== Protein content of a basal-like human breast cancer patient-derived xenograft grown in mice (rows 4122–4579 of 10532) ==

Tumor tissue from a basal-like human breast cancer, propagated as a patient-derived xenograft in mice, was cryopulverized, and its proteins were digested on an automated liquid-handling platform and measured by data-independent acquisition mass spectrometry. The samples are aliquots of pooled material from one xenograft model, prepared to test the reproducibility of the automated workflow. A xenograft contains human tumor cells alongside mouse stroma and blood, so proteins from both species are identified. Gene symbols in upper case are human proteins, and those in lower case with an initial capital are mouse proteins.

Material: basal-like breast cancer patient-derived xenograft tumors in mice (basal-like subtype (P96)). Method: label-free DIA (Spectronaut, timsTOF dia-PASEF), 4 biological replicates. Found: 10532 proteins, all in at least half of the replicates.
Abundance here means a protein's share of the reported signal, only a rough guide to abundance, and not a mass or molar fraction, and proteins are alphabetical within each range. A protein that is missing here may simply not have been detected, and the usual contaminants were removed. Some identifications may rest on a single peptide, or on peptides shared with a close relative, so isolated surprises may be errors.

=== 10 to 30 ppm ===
AAGAB Alpha- and gamma-adaptin-binding protein p34 from Homo sapiens
AAR2 Protein AAR2 homolog from Homo sapiens
ABCA2 ATP-binding cassette sub-family A member 2 from Homo sapiens
ABT1 Activator of basal transcription 1 from Homo sapiens
Acaa1a 3-ketoacyl-CoA thiolase A, peroxisomal from Mus musculus
Acadl Long-chain specific acyl-CoA dehydrogenase, mitochondrial from Mus musculus
ADO 2-aminoethanethiol dioxygenase from Homo sapiens
AFTPH Aftiphilin from Homo sapiens
Agps Alkyldihydroxyacetonephosphate synthase, peroxisomal from Mus musculus
AIDA Axin interactor, dorsalization-associated protein from Homo sapiens
AKAP1 A-kinase anchor protein 1, mitochondrial from Homo sapiens
AKAP13 A-kinase anchor protein 13 from Homo sapiens
ALG9 Alpha-1,2-mannosyltransferase ALG9 from Homo sapiens
Anapc1 Anaphase-promoting complex subunit 1 from Mus musculus
ANAPC1 Anaphase-promoting complex subunit 1 from Homo sapiens
ANAPC4 Anaphase-promoting complex subunit 4 from Homo sapiens
ANKHD1 Ankyrin repeat and KH domain-containing protein 1 from Homo sapiens
ANKMY2 Ankyrin repeat and MYND domain-containing protein 2 from Homo sapiens
APAF1 Apoptotic protease-activating factor 1 from Homo sapiens
Apeh Acylamino-acid-releasing enzyme from Mus musculus
APLP2 Amyloid beta precursor like protein 2 from Homo sapiens
APOOL MICOS complex subunit MIC27 from Homo sapiens
ARHGAP32 Rho GTPase-activating protein 32 from Homo sapiens
ARHGEF11 Rho guanine nucleotide exchange factor 11 from Homo sapiens
ARHGEF12 Rho guanine nucleotide exchange factor 12 from Homo sapiens
ARL6IP1 ADP-ribosylation factor-like protein 6-interacting protein 1 from Homo sapiens
As3mt Arsenite methyltransferase from Mus musculus
ATG9A Autophagy-related protein 9A from Homo sapiens
ATP7A Copper-transporting ATPase 1 from Homo sapiens
ATPAF1 ATP synthase mitochondrial F1 complex assembly factor 1 from Homo sapiens
ATRX Transcriptional regulator ATRX from Homo sapiens
B4GALT3 Beta-1,4-galactosyltransferase 3 from Homo sapiens
BAIAP2L1 BAR/IMD domain-containing adapter protein 2-like 1 from Homo sapiens
Bax Apoptosis regulator BAX from Mus musculus
BCKDHB 2-oxoisovalerate dehydrogenase subunit beta, mitochondrial from Homo sapiens
BCL9L B-cell CLL/lymphoma 9-like protein from Homo sapiens
Bend3 BEN domain-containing protein 3 from Mus musculus
BIN3 Bridging integrator 3 from Homo sapiens
Blmh Bleomycin hydrolase from Mus musculus
BOD1 Biorientation of chromosomes in cell division protein 1 from Homo sapiens
Bpgm Bisphosphoglycerate mutase from Mus musculus
BRD3 Bromodomain-containing protein 3 from Homo sapiens
C17orf75 Protein Njmu-R1 from Homo sapiens
C1orf174 UPF0688 protein C1orf174 from Homo sapiens
C1orf50 Uncharacterized protein C1orf50 from Homo sapiens
C6orf47 Uncharacterized protein C6orf47 from Homo sapiens
C7orf25 UPF0415 protein C7orf25 from Homo sapiens
CASP1 Caspase-1 from Homo sapiens
CASP2 Caspase-2 from Homo sapiens
CBFB Core-binding factor subunit beta from Homo sapiens
CCDC174 Coiled-coil domain-containing protein 174 from Homo sapiens
CCDC88C Protein Daple from Homo sapiens
CCDC9 Coiled-coil domain-containing protein 9 from Homo sapiens
CCDC97 Coiled-coil domain-containing protein 97 from Homo sapiens
CD276 CD276 antigen from Homo sapiens
Cd36 Platelet glycoprotein 4 from Mus musculus
CD9 CD9 antigen from Homo sapiens
CDC16 Cell division cycle protein 16 homolog from Homo sapiens
CDC27 Cell division cycle protein 27 homolog from Homo sapiens
Cdc37 Hsp90 co-chaperone Cdc37 from Mus musculus
CDK5RAP1 Mitochondrial tRNA methylthiotransferase CDK5RAP1 from Homo sapiens
CDK7 Cyclin-dependent kinase 7 from Homo sapiens
CEP41 Centrosomal protein of 41 kDa from Homo sapiens
CFL2 Cofilin-2 from Homo sapiens
CHCHD7 Coiled-coil-helix-coiled-coil-helix domain-containing protein 7 from Homo sapiens
CHD1 Chromodomain-helicase-DNA-binding protein 1 from Homo sapiens
CHRAC1 Chromatin accessibility complex protein 1 from Homo sapiens
CISD1 CDGSH iron-sulfur domain-containing protein 1 from Homo sapiens
CLCA2 Calcium-activated chloride channel regulator 2 from Homo sapiens
CLIC6 Chloride intracellular channel protein 6 from Homo sapiens
CLIP1 CAP-Gly domain-containing linker protein 1 from Homo sapiens
CLK2 Dual specificity protein kinase CLK2 from Homo sapiens
CMPK2 UMP-CMP kinase 2, mitochondrial from Homo sapiens
CNNM4 Metal transporter CNNM4 from Homo sapiens
COBLL1 Cordon-bleu protein-like 1 from Homo sapiens
COG1 Conserved oligomeric Golgi complex subunit 1 from Homo sapiens
COG6 Conserved oligomeric Golgi complex subunit 6 from Homo sapiens
COG7 Conserved oligomeric Golgi complex subunit 7 from Homo sapiens
COMMD2 COMM domain-containing protein 2 from Homo sapiens
Cope Coatomer subunit epsilon from Mus musculus
COQ3 Ubiquinone biosynthesis O-methyltransferase, mitochondrial from Homo sapiens
Coro7 Coronin-7 from Mus musculus
COX17 Cytochrome c oxidase copper chaperone from Homo sapiens
Cox6a1 Cytochrome c oxidase subunit 6A1, mitochondrial from Mus musculus
CRYL1 Lambda-crystallin homolog from Homo sapiens
CRYZL1 Quinone oxidoreductase-like protein 1 from Homo sapiens
Csad Cysteine sulfinic acid decarboxylase from Mus musculus
CTNNA1 Catenin alpha-1 from Homo sapiens
CTU1 Cytoplasmic tRNA 2-thiolation protein 1 from Homo sapiens
CTU2 Cytoplasmic tRNA 2-thiolation protein 2 from Homo sapiens
CYP20A1 Cytochrome P450 20A1 from Homo sapiens
DBR1 Lariat debranching enzyme from Homo sapiens
DCAF1 DDB1- and CUL4-associated factor 1 from Homo sapiens
DDA1 DET1- and DDB1-associated protein 1 from Homo sapiens
Ddt D-dopachrome decarboxylase from Mus musculus
Ddx1 ATP-dependent RNA helicase DDX1 from Mus musculus
DDX10 Probable ATP-dependent RNA helicase DDX10 from Homo sapiens
DDX20 Probable ATP-dependent RNA helicase DDX20 from Homo sapiens
DDX31 ATP-dependent DNA helicase DDX31 from Homo sapiens
Decr1 2,4-dienoyl-CoA reductase [(3E)-enoyl-CoA-producing], mitochondrial from Mus musculus
DENND10 DENN domain-containing protein 10 from Homo sapiens
DENND4C DENN domain-containing protein 4C from Homo sapiens
Dennd4c DENN domain-containing protein 4C from Mus musculus
DGKA Diacylglycerol kinase alpha from Homo sapiens
Dhrs11 Dehydrogenase/reductase SDR family member 11 from Mus musculus
DICER1 Endoribonuclease Dicer from Homo sapiens
DIP2B Disco-interacting protein 2 homolog B from Homo sapiens
DMD Dystrophin from Homo sapiens
DNAJC19 Mitochondrial import inner membrane translocase subunit TIM14 from Homo sapiens
DPH1 2-(3-amino-3-carboxypropyl)histidine synthase subunit 1 from Homo sapiens
DTD1 D-aminoacyl-tRNA deacylase 1 from Homo sapiens
Dync1h1 Cytoplasmic dynein 1 heavy chain 1 from Mus musculus
Dynlrb1 Dynein light chain roadblock-type 1 from Mus musculus
Dysf Dysferlin from Mus musculus
Ech1 Delta(3,5)-Delta(2,4)-dienoyl-CoA isomerase, mitochondrial from Mus musculus
EEA1 Early endosome antigen 1 from Homo sapiens
EEFSEC Selenocysteine-specific elongation factor from Homo sapiens
EFEMP1 EGF-containing fibulin-like extracellular matrix protein 1 from Homo sapiens
EHBP1L1 EH domain-binding protein 1-like protein 1 from Homo sapiens
Eif2s2 Eukaryotic translation initiation factor 2 subunit 2 from Mus musculus
Eif3a Eukaryotic translation initiation factor 3 subunit A from Mus musculus
ELMO3 Engulfment and cell motility protein 3 from Homo sapiens
Emilin1 EMILIN-1 from Mus musculus
EML2 Echinoderm microtubule-associated protein-like 2 from Homo sapiens
ERBB2 Receptor tyrosine-protein kinase erbB-2 from Homo sapiens
ERCC3 General transcription and DNA repair factor IIH helicase/translocase subunit XPB from Homo sapiens
ETV6 Transcription factor ETV6 from Homo sapiens
Exosc8 Exosome complex component RRP43 from Mus musculus
FA2H Fatty acid 2-hydroxylase from Homo sapiens
Fah Fumarylacetoacetase from Mus musculus
FAM185A Protein FAM185A from Homo sapiens
FAM83F Protein FAM83F from Homo sapiens
FARS2 Phenylalanine--tRNA ligase, mitochondrial from Homo sapiens
FDXR NADPH:adrenodoxin oxidoreductase, mitochondrial from Homo sapiens
Fkbp7 Peptidyl-prolyl cis-trans isomerase FKBP7 from Mus musculus
Fkbp9 Peptidyl-prolyl cis-trans isomerase FKBP9 from Mus musculus
Ftl1 Ferritin light chain 1 from Mus musculus
FXN Frataxin, mitochondrial from Homo sapiens
FYTTD1 UAP56-interacting factor from Homo sapiens
GAK Cyclin-G-associated kinase from Homo sapiens
GALNT2 Polypeptide N-acetylgalactosaminyltransferase 2 from Homo sapiens
GALNT7 N-acetylgalactosaminyltransferase 7 from Homo sapiens
Ganab Neutral alpha-glucosidase AB from Mus musculus
GARIN1A Golgi-associated RAB2 interactor protein 1A from Homo sapiens
GK Glycerol kinase from Homo sapiens
Gls Glutaminase kidney isoform, mitochondrial from Mus musculus
GNG7 Guanine nucleotide-binding protein G(I)/G(S)/G(O) subunit gamma-7 from Homo sapiens
GOSR1 Golgi SNAP receptor complex member 1 from Homo sapiens
GPN1 GPN-loop GTPase 1 from Homo sapiens
GPR107 Protein GPR107 from Homo sapiens
GPR108 Protein GPR108 from Homo sapiens
Gpx7 Glutathione peroxidase 7 from Mus musculus
GRHL1 Grainyhead-like protein 1 homolog from Homo sapiens
GRIPAP1 GRIP1-associated protein 1 from Homo sapiens
GTF2H4 General transcription factor IIH subunit 4 from Homo sapiens
Gusb Beta-glucuronidase from Mus musculus
H2-Q10 H-2 class I histocompatibility antigen, Q10 alpha chain from Mus musculus
H6pd GDH/6PGL endoplasmic bifunctional protein from Mus musculus
Hax1 HCLS1-associated protein X-1 from Mus musculus
HDAC6 Protein deacetylase HDAC6 from Homo sapiens
Hddc2 5'-deoxynucleotidase HDDC2 from Mus musculus
HDHD2 Haloacid dehalogenase-like hydrolase domain-containing protein 2 from Homo sapiens
HEXIM1 Protein HEXIM1 from Homo sapiens
HGD Homogentisate 1,2-dioxygenase from Homo sapiens
Hk1 Hexokinase-1 from Mus musculus
HMOX1 Heme oxygenase 1 from Homo sapiens
Hnrnpc Heterogeneous nuclear ribonucleoproteins C1/C2 from Mus musculus
HOOK1 Protein Hook homolog 1 from Homo sapiens
Iars1 Isoleucine--tRNA ligase, cytoplasmic from Mus musculus
ICA1 Islet cell autoantigen 1 from Homo sapiens
Idh2 Isocitrate dehydrogenase [NADP], mitochondrial from Mus musculus
IFT122 Intraflagellar transport protein 122 homolog from Homo sapiens
IGF1R Insulin-like growth factor 1 receptor from Homo sapiens
INPP4A Inositol polyphosphate-4-phosphatase type I A from Homo sapiens
INPPL1 Phosphatidylinositol 3,4,5-trisphosphate 5-phosphatase 2 from Homo sapiens
IQGAP2 Ras GTPase-activating-like protein IQGAP2 from Homo sapiens
IQGAP3 Ras GTPase-activating-like protein IQGAP3 from Homo sapiens
IRX1 Iroquois-class homeodomain protein IRX-1 from Homo sapiens
ISCA2 Iron-sulfur cluster assembly 2 homolog, mitochondrial from Homo sapiens
ISG20L2 Interferon-stimulated 20 kDa exonuclease-like 2 from Homo sapiens
ITFG1 T-cell immunomodulatory protein from Homo sapiens
ITGAV Integrin alpha-V from Homo sapiens
ITSN2 Intersectin-2 from Homo sapiens
KIAA1143 Uncharacterized protein KIAA1143 from Homo sapiens
Kif22 Kinesin-like protein KIF22 from Mus musculus
KIF2C Kinesin-like protein KIF2C from Homo sapiens
KIF4A Chromosome-associated kinesin KIF4A from Homo sapiens
KIFC1 Kinesin-like protein KIFC1 from Homo sapiens
KLHL7 Kelch-like protein 7 from Homo sapiens
KNOP1 Lysine-rich nucleolar protein 1 from Homo sapiens
KNTC1 Kinetochore-associated protein 1 from Homo sapiens
LAMA5 Laminin subunit alpha-5 from Homo sapiens
LAMTOR4 Ragulator complex protein LAMTOR4 from Homo sapiens
LEMD3 Inner nuclear membrane protein Man1 from Homo sapiens
LIMA1 LIM domain and actin-binding protein 1 from Homo sapiens
LIN9 Protein lin-9 homolog from Homo sapiens
LLGL2 LLGL scribble cell polarity complex component 2 from Homo sapiens
LMCD1 LIM and cysteine-rich domains protein 1 from Homo sapiens
Lmnb1 Lamin-B1 from Mus musculus
Lrp1 Prolow-density lipoprotein receptor-related protein 1 from Mus musculus
Lrrc15 Leucine-rich repeat-containing protein 15 from Mus musculus
LRRC41 Leucine-rich repeat-containing protein 41 from Homo sapiens
Ltbp1 Latent-transforming growth factor beta-binding protein 1 from Mus musculus
Ltbp2 Latent-transforming growth factor beta-binding protein 2 from Mus musculus
LTV1 Protein LTV1 homolog from Homo sapiens
LYRM4 LYR motif-containing protein 4 from Homo sapiens
Lyz2 Lysozyme C-2 from Mus musculus
MAD2L1 Mitotic spindle assembly checkpoint protein MAD2A from Homo sapiens
MAEA E3 ubiquitin-protein transferase MAEA from Homo sapiens
MAGEB4 Melanoma-associated antigen B4 from Homo sapiens
Map7d1 MAP7 domain-containing protein 1 from Mus musculus
Mapk9 Mitogen-activated protein kinase 9 from Mus musculus
MCM3AP Germinal-center associated nuclear protein from Homo sapiens
Me1 NADP-dependent malic enzyme from Mus musculus
MED10 Mediator of RNA polymerase II transcription subunit 10 from Homo sapiens
MED14 Mediator of RNA polymerase II transcription subunit 14 from Homo sapiens
MED17 Mediator of RNA polymerase II transcription subunit 17 from Homo sapiens
MED25 Mediator of RNA polymerase II transcription subunit 25 from Homo sapiens
MED27 Mediator of RNA polymerase II transcription subunit 27 from Homo sapiens
Men1 Menin from Mus musculus
METTL16 RNA N(6)-adenosine-methyltransferase METTL16 from Homo sapiens
METTL17 Ribosome assembly protein METTL17, mitochondrial from Homo sapiens
METTL9 Protein-L-histidine N-pros-methyltransferase from Homo sapiens
MFSD3 Major facilitator superfamily domain-containing protein 3 from Homo sapiens
MKI67 Proliferation marker protein Ki-67 from Homo sapiens
MKLN1 Muskelin from Homo sapiens
MLH1 DNA mismatch repair protein Mlh1 from Homo sapiens
MLYCD Malonyl-CoA decarboxylase, mitochondrial from Homo sapiens
MMP15 Matrix metalloproteinase-15 from Homo sapiens
MORF4L2 Mortality factor 4-like protein 2 from Homo sapiens
MPC2 Mitochondrial pyruvate carrier 2 from Homo sapiens
MPRIP Myosin phosphatase Rho-interacting protein from Homo sapiens
MRPL20 Large ribosomal subunit protein bL20m from Homo sapiens
MRPL52 Large ribosomal subunit protein mL52 from Homo sapiens
MRPS14 Small ribosomal subunit protein uS14m from Homo sapiens
MRPS6 Small ribosomal subunit protein bS6m from Homo sapiens
MT-ND1 NADH-ubiquinone oxidoreductase chain 1 from Homo sapiens
MTFR1L Mitochondrial fission regulator 1-like from Homo sapiens
Myh11 Myosin-11 from Mus musculus
MYH4 Myosin-4 from Homo sapiens
MYO1B Unconventional myosin-Ib from Homo sapiens
NAA35 N-alpha-acetyltransferase 35, NatC auxiliary subunit from Homo sapiens
NANP N-acylneuraminate-9-phosphatase from Homo sapiens
NAXD ATP-dependent (S)-NAD(P)H-hydrate dehydratase from Homo sapiens
NCAPG Condensin complex subunit 3 from Homo sapiens
Ncf2 Neutrophil cytosol factor 2 from Mus musculus
NCK2 Cytoplasmic protein NCK2 from Homo sapiens
Ndufa13 NADH dehydrogenase [ubiquinone] 1 alpha subcomplex subunit 13 from Mus musculus
NDUFB2 NADH dehydrogenase [ubiquinone] 1 beta subcomplex subunit 2, mitochondrial from Homo sapiens
NEB Nebulin from Homo sapiens
NEDD1 Protein NEDD1 from Homo sapiens
NEMF Ribosome quality control complex subunit NEMF from Homo sapiens
Nes Nestin from Mus musculus
NFKB2 Nuclear factor NF-kappa-B p100 subunit from Homo sapiens
NKAP NF-kappa-B-activating protein from Homo sapiens
NKIRAS2 NF-kappa-B inhibitor-interacting Ras-like protein 2 from Homo sapiens
NOC3L Nucleolar complex protein 3 homolog from Homo sapiens
NOL10 Nucleolar protein 10 from Homo sapiens
NOL3 Nucleolar protein 3 from Homo sapiens
Nosip Nitric oxide synthase-interacting protein from Mus musculus
NOTCH2 Neurogenic locus notch homolog protein 2 from Homo sapiens
NPTN Neuroplastin from Homo sapiens
NRBP2 Nuclear receptor-binding protein 2 from Homo sapiens
Nsf Vesicle-fusing ATPase from Mus musculus
NUB1 NEDD8 ultimate buster 1 from Homo sapiens
NUDT12 NAD-capped RNA hydrolase NUDT12 from Homo sapiens
NUDT16L1 Tudor-interacting repair regulator protein from Homo sapiens
Numa1 Nuclear mitotic apparatus protein 1 from Mus musculus
OBSL1 Obscurin-like protein 1 from Homo sapiens
OTUD6B Deubiquitinase OTUD6B from Homo sapiens
OXA1L Mitochondrial inner membrane protein OXA1L from Homo sapiens
Oxr1 Oxidation resistance protein 1 from Mus musculus
P10404 MLV-related proviral Env polyprotein from Mus musculus
Pabpc1 Polyadenylate-binding protein 1 from Mus musculus
Paics Bifunctional phosphoribosylaminoimidazole carboxylase/phosphoribosylaminoimidazole succinocarboxamide synthetase from Mus musculus
Palld Palladin from Mus musculus
PALMD Palmdelphin from Homo sapiens
PANK4 4'-phosphopantetheine phosphatase from Homo sapiens
PATL1 Protein PAT1 homolog 1 from Homo sapiens
PCDH1 Protocadherin-1 from Homo sapiens
PDF Peptide deformylase, mitochondrial from Homo sapiens
PDSS2 All trans-polyprenyl-diphosphate synthase PDSS2 from Homo sapiens
Pebp1 Phosphatidylethanolamine-binding protein 1 from Mus musculus
Pelp1 Proline-, glutamic acid- and leucine-rich protein 1 from Mus musculus
PEX13 Peroxisomal membrane protein PEX13 from Homo sapiens
PEX14 Peroxisomal membrane protein PEX14 from Homo sapiens
PHLDB2 Pleckstrin homology-like domain family B member 2 from Homo sapiens
PHYH Phytanoyl-CoA dioxygenase, peroxisomal from Homo sapiens
PIGO GPI ethanolamine phosphate transferase 3, catalytic subunit from Homo sapiens
PIGS GPI-anchor transamidase component PIGS from Homo sapiens
PIK3C2A Phosphatidylinositol 4-phosphate 3-kinase C2 domain-containing subunit alpha from Homo sapiens
PIK3C3 Phosphatidylinositol 3-kinase catalytic subunit type 3 from Homo sapiens
PIK3R4 Phosphoinositide 3-kinase regulatory subunit 4 from Homo sapiens
PKMYT1 Membrane-associated tyrosine- and threonine-specific cdc2-inhibitory kinase from Homo sapiens
PLA2G15 Lysosomal phospholipase A and acyltransferase from Homo sapiens
Plin3 Perilipin-3 from Mus musculus
PLPP6 Polyisoprenoid diphosphate/phosphate phosphohydrolase PLPP6 from Homo sapiens
Podn Podocan from Mus musculus
POGLUT3 Protein O-glucosyltransferase 3 from Homo sapiens
Poldip3 Polymerase delta-interacting protein 3 from Mus musculus
POLR3B DNA-directed RNA polymerase III subunit RPC2 from Homo sapiens
POLR3C DNA-directed RNA polymerase III subunit RPC3 from Homo sapiens
POLR3D DNA-directed RNA polymerase III subunit RPC4 from Homo sapiens
Ppa1 Inorganic pyrophosphatase from Mus musculus
PPHLN1 Periphilin-1 from Homo sapiens
PPM1F Protein phosphatase 1F from Homo sapiens
PPP1R14C Protein phosphatase 1 regulatory subunit 14C from Homo sapiens
PPP1R16A Protein phosphatase 1 regulatory subunit 16A from Homo sapiens
PPP1R3D Protein phosphatase 1 regulatory subunit 3D from Homo sapiens
PRC1 Protein regulator of cytokinesis 1 from Homo sapiens
Prcp Lysosomal Pro-X carboxypeptidase from Mus musculus
Prep Prolyl endopeptidase from Mus musculus
PRKX cAMP-dependent protein kinase catalytic subunit PRKX from Homo sapiens
PRPF40B Pre-mRNA-processing factor 40 homolog B from Homo sapiens
Prxl2a Peroxiredoxin-like 2A from Mus musculus
Ptges2 Prostaglandin E synthase 2 from Mus musculus
Ptgr3 Prostaglandin reductase-3 from Mus musculus
PTPMT1 Phosphatidylglycerophosphatase and protein-tyrosine phosphatase 1 from Homo sapiens
Ptpn6 Tyrosine-protein phosphatase non-receptor type 6 from Mus musculus
Ptprk Receptor-type tyrosine-protein phosphatase kappa from Mus musculus
PUM2 Pumilio homolog 2 from Homo sapiens
PUS10 tRNA pseudouridine synthase Pus10 from Homo sapiens
PUS3 tRNA pseudouridine(38/39) synthase from Homo sapiens
Pygl Glycogen phosphorylase, liver form from Mus musculus
Q6ZSR9 Uncharacterized protein FLJ45252 from Homo sapiens
Qsox1 Sulfhydryl oxidase 1 from Mus musculus
R3HDM1 R3H domain-containing protein 1 from Homo sapiens
Rab1b Ras-related protein Rab-1B from Mus musculus
RABEP1 Rab GTPase-binding effector protein 1 from Homo sapiens
RACGAP1 Rac GTPase-activating protein 1 from Homo sapiens
RAF1 RAF proto-oncogene serine/threonine-protein kinase from Homo sapiens
Raly RNA-binding protein Raly from Mus musculus
RASSF7 Ras association domain-containing protein 7 from Homo sapiens
RBBP8NL RBBP8 N-terminal-like protein from Homo sapiens
RBM19 Probable RNA-binding protein 19 from Homo sapiens
RBM33 RNA-binding protein 33 from Homo sapiens
RBM34 RNA-binding protein 34 from Homo sapiens
Rbm5 RNA-binding protein 5 from Mus musculus
Rbmxl1 RNA binding motif protein, X-linked-like-1 from Mus musculus
Rcn1 Reticulocalbin-1 from Mus musculus
RCOR2 REST corepressor 2 from Homo sapiens
RFT1 Man(5)GlcNAc(2)-PP-dolichol translocation protein RFT1 from Homo sapiens
RGL2 Ral guanine nucleotide dissociation stimulator-like 2 from Homo sapiens
RHOT1 Mitochondrial Rho GTPase 1 from Homo sapiens
RIOK1 Serine/threonine-protein kinase RIO1 from Homo sapiens
RNASEH2A Ribonuclease H2 subunit A from Homo sapiens
RNASEH2C Ribonuclease H2 subunit C from Homo sapiens
RNF31 E3 ubiquitin-protein ligase RNF31 from Homo sapiens
Rnpep Aminopeptidase B from Mus musculus
Rpf2 Ribosome production factor 2 homolog from Mus musculus
Rpl3 Large ribosomal subunit protein uL3 from Mus musculus
Rpl5 Large ribosomal subunit protein uL18 from Mus musculus
RPUSD2 Pseudouridylate synthase RPUSD2 from Homo sapiens
RREB1 Ras-responsive element-binding protein 1 from Homo sapiens
RUSF1 RUS family member 1 from Homo sapiens
RWDD1 RWD domain-containing protein 1 from Homo sapiens
RWDD4 RWD domain-containing protein 4 from Homo sapiens
SAP130 Histone deacetylase complex subunit SAP130 from Homo sapiens
SCAF11 Protein SCAF11 from Homo sapiens
SCARB1 Scavenger receptor class B member 1 from Homo sapiens
SCD Stearoyl-CoA desaturase from Homo sapiens
Scp2 Sterol carrier protein 2 from Mus musculus
SCYL3 Protein-associating with the carboxyl-terminal domain of ezrin from Homo sapiens
SDE2 Splicing regulator SDE2 from Homo sapiens
SDR39U1 Epimerase family protein SDR39U1 from Homo sapiens
SDSL Serine dehydratase-like from Homo sapiens
SELENOS Selenoprotein S from Homo sapiens
Serpine2 Glia-derived nexin from Mus musculus
SHARPIN Sharpin from Homo sapiens
Shmt1 Serine hydroxymethyltransferase, cytosolic from Mus musculus
SIRT5 NAD-dependent protein deacylase sirtuin-5, mitochondrial from Homo sapiens
SLC12A9 Solute carrier family 12 member 9 from Homo sapiens
SLC29A1 Equilibrative nucleoside transporter 1 from Homo sapiens
SLC35E1 Solute carrier family 35 member E1 from Homo sapiens
Slc3a2 Amino acid transporter heavy chain SLC3A2 from Mus musculus
SMG1 Serine/threonine-protein kinase SMG1 from Homo sapiens
SMG7 Nonsense-mediated mRNA decay factor SMG7 from Homo sapiens
SMIM20 Small integral membrane protein 20 from Homo sapiens
SNIP1 Smad nuclear-interacting protein 1 from Homo sapiens
Sorbs1 Sorbin and SH3 domain-containing protein 1 from Mus musculus
SOWAHC Ankyrin repeat domain-containing protein SOWAHC from Homo sapiens
SPART Spartin from Homo sapiens
SPG7 Mitochondrial inner membrane m-AAA protease component paraplegin from Homo sapiens
SPHK1 Sphingosine kinase 1 from Homo sapiens
SRBD1 S1 RNA-binding domain-containing protein 1 from Homo sapiens
SRP19 Signal recognition particle 19 kDa protein from Homo sapiens
Steap3 Metalloreductase STEAP3 from Mus musculus
Stoml2 Stomatin-like protein 2, mitochondrial from Mus musculus
STRN4 Striatin-4 from Homo sapiens
SUGP2 SURP and G-patch domain-containing protein 2 from Homo sapiens
SUZ12 Polycomb protein SUZ12 from Homo sapiens
SYNRG Synergin gamma from Homo sapiens
SYTL1 Synaptotagmin-like protein 1 from Homo sapiens
TAPBP Tapasin from Homo sapiens
TARBP1 tRNA (guanosine(18)-2'-O)-methyltransferase TARBP1 from Homo sapiens
TBC1D10B TBC1 domain family member 10B from Homo sapiens
Tbc1d31 TBC1 domain family member 31 from Mus musculus
TCAF1 TRPM8 channel-associated factor 1 from Homo sapiens
TCAF2 TRPM8 channel-associated factor 2 from Homo sapiens
TCF25 Ribosome quality control complex subunit TCF25 from Homo sapiens
TCIRG1 V-type proton ATPase 116 kDa subunit a 3 from Homo sapiens
Tcp1 T-complex protein 1 subunit alpha from Mus musculus
TEAD3 Transcriptional enhancer factor TEF-5 from Homo sapiens
THEM4 Acyl-coenzyme A thioesterase THEM4 from Homo sapiens
THOC5 THO complex subunit 5 from Homo sapiens
TIMM17B Mitochondrial import inner membrane translocase subunit Tim17-B from Homo sapiens
TIMM23 Mitochondrial import inner membrane translocase subunit Tim23 from Homo sapiens
TIMM29 Mitochondrial import inner membrane translocase subunit Tim29 from Homo sapiens
TLR2 Toll-like receptor 2 from Homo sapiens
TMED8 Protein TMED8 from Homo sapiens
TMEM184C Transmembrane protein 184C from Homo sapiens
TMUB1 Transmembrane and ubiquitin-like domain-containing protein 1 from Homo sapiens
TNS3 Tensin-3 from Homo sapiens
TP53I3 Quinone oxidoreductase PIG3 from Homo sapiens
Tpd52l2 Tumor protein D54 from Mus musculus
Tpp2 Tripeptidyl-peptidase 2 from Mus musculus
TRAF6 TNF receptor-associated factor 6 from Homo sapiens
TRAM1 Translocating chain-associated membrane protein 1 from Homo sapiens
TRAPPC10 Trafficking protein particle complex subunit 10 from Homo sapiens
TRAPPC9 Trafficking protein particle complex subunit 9 from Homo sapiens
Trim28 Transcription intermediary factor 1-beta from Mus musculus
TRMT2A tRNA (uracil-5-)-methyltransferase homolog A from Homo sapiens
TRUB1 Pseudouridylate synthase TRUB1 from Homo sapiens
TSC2 Tuberin from Homo sapiens
Ttll12 Tubulin--tyrosine ligase-like protein 12 from Mus musculus
Txndc17 Thioredoxin domain-containing protein 17 from Mus musculus
TXNIP Thioredoxin-interacting protein from Homo sapiens
UBL7 Ubiquitin-like protein 7 from Homo sapiens
UBR2 E3 ubiquitin-protein ligase UBR2 from Homo sapiens
UPF3B Regulator of nonsense transcripts 3B from Homo sapiens
Uqcrb Cytochrome b-c1 complex subunit 7 from Mus musculus
URI1 Unconventional prefoldin RPB5 interactor 1 from Homo sapiens
USP34 Ubiquitin carboxyl-terminal hydrolase 34 from Homo sapiens
USP4 Ubiquitin carboxyl-terminal hydrolase 4 from Homo sapiens
USP48 Ubiquitin carboxyl-terminal hydrolase 48 from Homo sapiens
Usp8 Ubiquitin carboxyl-terminal hydrolase 8 from Mus musculus
UTP20 Small subunit processome component 20 homolog from Homo sapiens
VGLL4 Transcription cofactor vestigial-like protein 4 from Homo sapiens
VPS26C Vacuolar protein sorting-associated protein 26C from Homo sapiens
VPS36 Vacuolar protein-sorting-associated protein 36 from Homo sapiens
VPS52 Vacuolar protein sorting-associated protein 52 homolog from Homo sapiens
VPS53 Vacuolar protein sorting-associated protein 53 homolog from Homo sapiens
VPS72 Vacuolar protein sorting-associated protein 72 homolog from Homo sapiens
VTCN1 V-set domain-containing T-cell activation inhibitor 1 from Homo sapiens
VTI1A Vesicle transport through interaction with t-SNAREs homolog 1A from Homo sapiens
VWA1 von Willebrand factor A domain-containing protein 1 from Homo sapiens
Wars1 Tryptophan--tRNA ligase, cytoplasmic from Mus musculus
WASH3P/WASH2P Putative WAS protein family homolog 3 from Homo sapiens
WDR11 WD repeat-containing protein 11 from Homo sapiens
WDR74 WD repeat-containing protein 74 from Homo sapiens
WIZ Protein Wiz from Homo sapiens
XDH Xanthine dehydrogenase/oxidase from Homo sapiens
XPO4 Exportin-4 from Homo sapiens
YOD1 Ubiquitin thioesterase OTU1 from Homo sapiens
ZBTB7B Zinc finger and BTB domain-containing protein 7B from Homo sapiens
ZFP36L2 mRNA decay activator protein ZFP36L2 from Homo sapiens
ZNF148 Zinc finger protein 148 from Homo sapiens
ZNF24 Zinc finger protein 24 from Homo sapiens